# Uncharacterized protein (PF3D7_0320600), Plasmodium falciparum [Q9NFA1]

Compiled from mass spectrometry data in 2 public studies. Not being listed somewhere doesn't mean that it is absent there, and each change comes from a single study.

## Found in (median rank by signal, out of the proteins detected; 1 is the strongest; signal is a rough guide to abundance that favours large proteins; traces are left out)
• cultured cells; #2300 of 3600 (1 study)

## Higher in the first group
• GD1 knockout vs wild type, day 3, in Plasmodium falciparum gametocytes in cultured human red blood cells: 1.5× (n=5)

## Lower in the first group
• DPL deletion vs wild type, day 6, in Plasmodium falciparum IGP2 gametocytes in cultured human red blood cells: 1.6× (n=4)
• DPL deletion vs wild type, day 9, in Plasmodium falciparum IGP2 gametocytes in cultured human red blood cells: 4× (n=4)
• DPL deletion vs wild type, day 12, in Plasmodium falciparum IGP2 gametocytes in cultured human red blood cells: 6× (n=4)